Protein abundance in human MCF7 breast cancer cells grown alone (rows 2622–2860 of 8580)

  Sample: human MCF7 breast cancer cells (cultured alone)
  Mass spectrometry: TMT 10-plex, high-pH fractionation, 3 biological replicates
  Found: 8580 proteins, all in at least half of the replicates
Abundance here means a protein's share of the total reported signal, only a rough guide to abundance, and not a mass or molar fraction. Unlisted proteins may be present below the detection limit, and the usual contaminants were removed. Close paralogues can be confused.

Gene	Protein id	Protein	Amount (ppm)
ZNF148	Q9UQR1	Zinc finger protein 148	92
MFN1	Q8IWA4	Mitofusin-1	92
HSPA2	P54652	Heat shock-related 70 kDa protein 2	92
HEBP1	Q9NRV9	Heme-binding protein 1	92
MPST	P25325	3-mercaptopyruvate sulfurtransferase	92
TGOLN2	O43493	Trans-Golgi network integral membrane protein 2	92
IWS1	Q96ST2	Protein IWS1 homolog	92
RPL35	P42766	Large ribosomal subunit protein uL29	92
SRSF2	Q01130	Serine/arginine-rich splicing factor 2	91
TXNDC12	O95881	Thioredoxin domain-containing protein 12	91
NUP54	Q7Z3B4	Nucleoporin p54	91
NOL7	Q9UMY1	U3 small nucleolar RNA-associated protein NOL7	91
DNMT3A	Q9Y6K1	DNA (cytosine-5)-methyltransferase 3A	91
UBXN1	Q04323	UBX domain-containing protein 1	91
ZC3H7A	Q8IWR0	Zinc finger CCCH domain-containing protein 7A	91
PKP4	Q99569	Plakophilin-4	91
S100A16	Q96FQ6	Protein S100-A16	91
ODR4	Q5SWX8	Protein odr-4 homolog	91
CRKL	P46109	Crk-like protein	91
ZNF845	Q96IR2	Zinc finger protein 845	90
ELP3	Q9H9T3	Elongator complex protein 3	90
PLK1	P53350	Serine/threonine-protein kinase PLK1	90
OPTN	Q96CV9	Optineurin	90
TCAF1	Q9Y4C2	TRPM8 channel-associated factor 1	90
FYTTD1	Q96QD9	UAP56-interacting factor	90
ATP6V1H	Q9UI12	V-type proton ATPase subunit H	90
GATA3	P23771	Trans-acting T-cell-specific transcription factor GATA-3	90
PYCR2	Q96C36	Pyrroline-5-carboxylate reductase 2	90
ISOC2	Q96AB3	Isochorismatase domain-containing protein 2	90
TMA16	H0Y9X1	Translation machinery-associated protein 16	90
NHSL3	Q9P206	NHS-like protein 3	90
MAT2B	Q9NZL9	Methionine adenosyltransferase 2 subunit beta	90
NBEAL2	Q6ZNJ1	Neurobeachin-like protein 2	89
PURA	Q00577	Transcriptional activator protein Pur-alpha	89
ABHD16A	O95870	Phosphatidylserine lipase ABHD16A	89
GCDH	Q92947	Glutaryl-CoA dehydrogenase, mitochondrial	89
WDR77	Q9BQA1	Methylosome protein WDR77	89
DYNLL2	Q96FJ2	Dynein light chain 2, cytoplasmic	89
NUDT12	Q9BQG2	NAD-capped RNA hydrolase NUDT12	89
FAM98A	Q8NCA5	Protein FAM98A	89
NFRKB	Q6P4R8	Nuclear factor related to kappa-B-binding protein	89
THBS1	P07996	Thrombospondin-1	89
NCSTN	Q92542	Nicastrin	89
NLE1	Q9NVX2	Notchless protein homolog 1	89
CROT	Q9UKG9	Peroxisomal carnitine O-octanoyltransferase	89
EML2	O95834	Echinoderm microtubule-associated protein-like 2	89
OBSL1	O75147	Obscurin-like protein 1	89
MED14	O60244	Mediator of RNA polymerase II transcription subunit 14	89
SPART	Q8N0X7	Spartin	89
CLPP	Q16740	ATP-dependent Clp protease proteolytic subunit, mitochondrial	89
EDC3	Q96F86	Enhancer of mRNA-decapping protein 3	89
MRPL49	Q13405	Large ribosomal subunit protein mL49	89
MAD1L1	Q9Y6D9	Mitotic spindle assembly checkpoint protein MAD1	89
CENPB	P07199	Major centromere autoantigen B	89
ASPSCR1	Q9BZE9	Tether containing UBX domain for GLUT4	89
SRFBP1	Q8NEF9	Serum response factor-binding protein 1	89
LCMT1	Q9UIC8	Leucine carboxyl methyltransferase 1	89
RXRA	P19793	Retinoic acid receptor RXR-alpha	89
CYB5B	O43169	Cytochrome b5 type B	89
CMSS1	Q9BQ75	Protein CMSS1	88
RPL37	P61927	Large ribosomal subunit protein eL37	88
LUC7L	Q9NQ29	Putative RNA-binding protein Luc7-like 1	88
CTSB	P07858	Cathepsin B	88
BCCIP	Q9P287	BRCA2 and CDKN1A-interacting protein	88
GET4	Q7L5D6	Golgi to ER traffic protein 4 homolog	88
ZNF609	O15014	Zinc finger protein 609	88
YTHDF2	Q9Y5A9	YTH domain-containing family protein 2	88
PPP2CA	P67775	Serine/threonine-protein phosphatase 2A catalytic subunit alpha isoform	88
MED13	Q9UHV7	Mediator of RNA polymerase II transcription subunit 13	88
FIP1L1	Q6UN15	Pre-mRNA 3'-end-processing factor FIP1	88
NADK2	Q4G0N4	NAD kinase 2, mitochondrial	88
TACC1	O75410	Transforming acidic coiled-coil-containing protein 1	88
SRGAP1	Q7Z6B7	SLIT-ROBO Rho GTPase-activating protein 1	88
CWF19L1	Q69YN2	CWF19-like protein 1	88
GJA9-MYCBP	A0A087WV05	Protein GJA9-MYCBP	88
MBNL1	Q9NR56	Muscleblind-like protein 1	88
NDUFAF4	Q9P032	NADH dehydrogenase [ubiquinone] 1 alpha subcomplex assembly factor 4	88
UBE2R2	Q712K3	Ubiquitin-conjugating enzyme E2 R2	88
MCM3AP	O60318	Germinal-center associated nuclear protein	88
SLU7	O95391	Pre-mRNA-splicing factor SLU7	87
SF3A2	Q15428	Splicing factor 3A subunit 2	87
HMGCR	P04035	3-hydroxy-3-methylglutaryl-coenzyme A reductase	87
ZNF318	Q5VUA4	Zinc finger protein 318	87
TPRN	Q4KMQ1	Taperin	87
BAIAP2L1	Q9UHR4	BAR/IMD domain-containing adapter protein 2-like 1	87
CNOT10	Q9H9A5	CCR4-NOT transcription complex subunit 10	87
CEMIP2	Q9UHN6	Cell surface hyaluronidase CEMIP2	87
GHITM	Q9H3K2	Growth hormone-inducible transmembrane protein	87
S100A9	P06702	Protein S100-A9	87
VPS51	Q9UID3	Vacuolar protein sorting-associated protein 51 homolog	87
EED	O75530	Polycomb protein EED	87
NDUFA7	O95182	NADH dehydrogenase [ubiquinone] 1 alpha subcomplex subunit 7	87
NENF	Q9UMX5	Neudesin	87
CAMK2G	Q13555	Calcium/calmodulin-dependent protein kinase type II subunit gamma	87
TUBG1	P23258	Tubulin gamma-1 chain	87
ERGIC1	Q969X5	Endoplasmic reticulum-Golgi intermediate compartment protein 1	87
BRPF1	P55201	Peregrin	87
NCBP3	Q53F19	Nuclear cap-binding protein subunit 3	87
PDCL3	Q9H2J4	Phosducin-like protein 3	87
PURB	Q96QR8	Transcriptional regulator protein Pur-beta	87
CGAS	Q8N884	Cyclic GMP-AMP synthase	87
MAP2K3	P46734	Dual specificity mitogen-activated protein kinase kinase 3	87
EPN1	Q9Y6I3	Epsin-1	86
C9orf78	Q9NZ63	Splicing factor C9orf78	86
ENOPH1	Q9UHY7	Enolase-phosphatase E1	86
PLBD2	Q8NHP8	Putative phospholipase B-like 2	86
CLPTM1L	Q96KA5	Lipid scramblase CLPTM1L	86
PEA15	Q15121	Astrocytic phosphoprotein PEA-15	86
SRSF7	Q16629	Serine/arginine-rich splicing factor 7	86
TRIM26	Q12899	Tripartite motif-containing protein 26	86
LPP	Q93052	Lipoma-preferred partner	86
TBL1XR1	Q9BZK7	F-box-like/WD repeat-containing protein TBL1XR1	86
MBD3	O95983	Methyl-CpG-binding domain protein 3	86
AP4B1	Q9Y6B7	AP-4 complex subunit beta-1	86
STRIP1	Q5VSL9	Striatin-interacting protein 1	86
BCL2L13	Q9BXK5	Bcl-2-like protein 13	86
RABGEF1	Q9UJ41	Rab5 GDP/GTP exchange factor	86
EPM2AIP1	Q7L775	EPM2A-interacting protein 1	86
MRPL45	A0A087X2D5	39S ribosomal protein L45, mitochondrial	86
TOMM22	Q9NS69	Mitochondrial import receptor subunit TOM22 homolog	86
RIGI	O95786	Antiviral innate immune response receptor RIG-I	86
TJP3	O95049	Tight junction protein ZO-3	86
USP19	O94966	Ubiquitin carboxyl-terminal hydrolase 19	86
STAT5B	P51692	Signal transducer and activator of transcription 5B	86
TAF15	Q92804	TATA-binding protein-associated factor 2N	86
REPS1	Q96D71	RalBP1-associated Eps domain-containing protein 1	86
TAOK3	Q9H2K8	Serine/threonine-protein kinase TAO3	86
PFDN2	Q9UHV9	Prefoldin subunit 2	85
EIF6	P56537	Eukaryotic translation initiation factor 6	85
WTAP	Q15007	Pre-mRNA-splicing regulator WTAP	85
POLR3C	Q9BUI4	DNA-directed RNA polymerase III subunit RPC3	85
PALLD	Q8WX93	Palladin	85
ACY1	Q03154	Aminoacylase-1	85
FTO	Q9C0B1	Alpha-ketoglutarate-dependent dioxygenase FTO	85
PSME3IP1	Q9GZU8	PSME3-interacting protein	85
NPTN	Q9Y639	Neuroplastin	85
GNAI3	P08754	Guanine nucleotide-binding protein G(i) subunit alpha-3	85
TES	Q9UGI8	Testin	85
ISG15	P05161	Ubiquitin-like protein ISG15	85
FAR1	Q8WVX9	Fatty acyl-CoA reductase 1	85
ATAD1	Q8NBU5	Outer mitochondrial transmembrane helix translocase	85
AASDHPPT	Q9NRN7	L-aminoadipate-semialdehyde dehydrogenase-phosphopantetheinyl transferase	85
SLC25A22	Q9H936	Mitochondrial glutamate carrier 1	85
NBN	O60934	Nibrin	85
KLHDC4	Q8TBB5	Kelch domain-containing protein 4	85
MRPS18B	Q9Y676	Small ribosomal subunit protein mS40	85
PPIL4	Q8WUA2	Peptidyl-prolyl cis-trans isomerase-like 4	85
NCEH1	Q6PIU2	Neutral cholesterol ester hydrolase 1	85
GMPR2	H0YNJ6	GMP reductase	85
TRMT1L	Q7Z2T5	tRNA (guanine(27)-N(2))-dimethyltransferase	85
GALK1	P51570	Galactokinase	85
ANKZF1	Q9H8Y5	tRNA endonuclease ANKZF1	85
BNIP1	Q12981	Vesicle transport protein SEC20	85
NOTCH2	Q04721	Neurogenic locus notch homolog protein 2	84
LANCL1	O43813	Glutathione S-transferase LANCL1	84
CDK5	Q00535	Cyclin-dependent kinase 5	84
TRMT6	Q9UJA5	tRNA (adenine(58)-N(1))-methyltransferase non-catalytic subunit TRM6	84
EHBP1	Q8NDI1	EH domain-binding protein 1	84
VPS36	Q86VN1	Vacuolar protein-sorting-associated protein 36	84
UBXN4	Q92575	UBX domain-containing protein 4	84
MISP	Q8IVT2	Mitotic interactor and substrate of PLK1	84
DDX49	Q9Y6V7	Probable ATP-dependent RNA helicase DDX49	84
TBC1D24	Q9ULP9	TBC1 domain family member 24	84
ALG1	Q9BT22	Chitobiosyldiphosphodolichol beta-mannosyltransferase	84
SSH3	Q8TE77	Protein phosphatase Slingshot homolog 3	84
PIK3R4	Q99570	Phosphoinositide 3-kinase regulatory subunit 4	84
HMGCL	P35914	Hydroxymethylglutaryl-CoA lyase, mitochondrial	84
ATXN2	Q99700	Ataxin-2	84
MAPT	P10636	Microtubule-associated protein tau	84
ACSF3	Q4G176	Malonate--CoA ligase ACSF3, mitochondrial	84
METTL16	Q86W50	RNA N(6)-adenosine-methyltransferase METTL16	84
UBR3	Q6ZT12	E3 ubiquitin-protein ligase UBR3	84
GMPPB	Q9Y5P6	Mannose-1-phosphate guanylyltransferase catalytic subunit beta	84
ZPR1	O75312	Zinc finger protein ZPR1	84
DCAF13	A0A087WT20	DDB1- and CUL4-associated factor 13	84
SAP30BP	J3QQJ0	SAP30-binding protein	84
MAP7D3	Q8IWC1	MAP7 domain-containing protein 3	84
TFB2M	Q9H5Q4	Dimethyladenosine transferase 2, mitochondrial	84
SPG7	Q9UQ90	Mitochondrial inner membrane m-AAA protease component paraplegin	84
POLDIP3	Q9BY77	Polymerase delta-interacting protein 3	83
MTR	Q99707	Methionine synthase	83
ALKBH5	Q6P6C2	RNA demethylase ALKBH5	83
MUC1	P15941	Mucin-1	83
RRAS2	P62070	Ras-related protein R-Ras2	83
SLC35B2	Q8TB61	Adenosine 3'-phospho 5'-phosphosulfate transporter 1	83
TIMM9	Q9Y5J7	Mitochondrial import inner membrane translocase subunit Tim9	83
TXNRD2	Q9NNW7	Thioredoxin reductase 2, mitochondrial	83
BRD1	O95696	Bromodomain-containing protein 1	83
MRPS7	J3QLS3	28S ribosomal protein S7, mitochondrial	83
KDM5C	P41229	Lysine-specific demethylase 5C	83
BBX	Q8WY36	HMG box transcription factor BBX	83
SLC38A10	Q9HBR0	Solute carrier family 38 member 10	83
ITCH	Q96J02	E3 ubiquitin-protein ligase Itchy homolog	83
STX12	Q86Y82	Syntaxin-12	83
IPO11	Q9UI26	Importin-11	83
PIK3R1	P27986	Phosphatidylinositol 3-kinase regulatory subunit alpha	83
UBR1	Q8IWV7	E3 ubiquitin-protein ligase UBR1	83
ABHD12	Q8N2K0	Lysophosphatidylserine lipase ABHD12	83
CDKAL1	Q5VV42	Threonylcarbamoyladenosine tRNA methylthiotransferase	83
HDGFL3	Q9Y3E1	Hepatoma-derived growth factor-related protein 3	83
MRPS6	P82932	Small ribosomal subunit protein bS6m	82
AAAS	Q9NRG9	Aladin	82
PDPK1	O15530	3-phosphoinositide-dependent protein kinase 1	82
FNBP1	Q96RU3	Formin-binding protein 1	82
MRRF	Q96E11	Ribosome-recycling factor, mitochondrial	82
FKBP1A	P62942	Peptidyl-prolyl cis-trans isomerase FKBP1A	82
TOX4	O94842	TOX high mobility group box family member 4	82
GOLM2	Q6P4E1	Protein GOLM2	82
LSR	Q86X29	Lipolysis-stimulated lipoprotein receptor	82
PELO	Q9BRX2	Protein pelota homolog	82
EFHD1	Q9BUP0	EF-hand domain-containing protein D1	82
DFFA	O00273	DNA fragmentation factor subunit alpha	82
CSTF1	Q05048	Cleavage stimulation factor subunit 1	82
VPS50	Q96JG6	Syndetin	82
POLRMT	O00411	DNA-directed RNA polymerase, mitochondrial	82
GPRIN1	Q7Z2K8	G protein-regulated inducer of neurite outgrowth 1	82
TLE3	H0YL70	Transducin-like enhancer protein 3	82
SSR4	P51571	Translocon-associated protein subunit delta	82
SCAMP3	O14828	Secretory carrier-associated membrane protein 3	82
PLCH1	Q4KWH8	1-phosphatidylinositol 4,5-bisphosphate phosphodiesterase eta-1	82
PDE12	Q6L8Q7	2',5'-phosphodiesterase 12	81
PLXNA1	Q9UIW2	Plexin-A1	81
SNX4	O95219	Sorting nexin-4	81
DNTTIP1	Q9H147	Deoxynucleotidyltransferase terminal-interacting protein 1	81
MAP7D1	Q3KQU3	MAP7 domain-containing protein 1	81
IRGQ	Q8WZA9	Immunity-related GTPase family Q protein	81
ARHGEF7	Q14155	Rho guanine nucleotide exchange factor 7	81
ABI1	Q8IZP0	Abl interactor 1	81
GALNT3	Q14435	Polypeptide N-acetylgalactosaminyltransferase 3	81
RAI14	Q9P0K7	Ankycorbin	81
SMC5	Q8IY18	Structural maintenance of chromosomes protein 5	81
TRIM32	Q13049	E3 ubiquitin-protein ligase TRIM32	81
MPHOSPH8	Q99549	M-phase phosphoprotein 8	81
TRAPPC8	Q9Y2L5	Trafficking protein particle complex subunit 8	81
KLC4	Q9NSK0	Kinesin light chain 4	81
WIPF2	Q8TF74	WAS/WASL-interacting protein family member 2	81
MAOB	P27338	Amine oxidase [flavin-containing] B	81
QSOX1	O00391	Sulfhydryl oxidase 1	81
LRWD1	Q9UFC0	Leucine-rich repeat and WD repeat-containing protein 1	81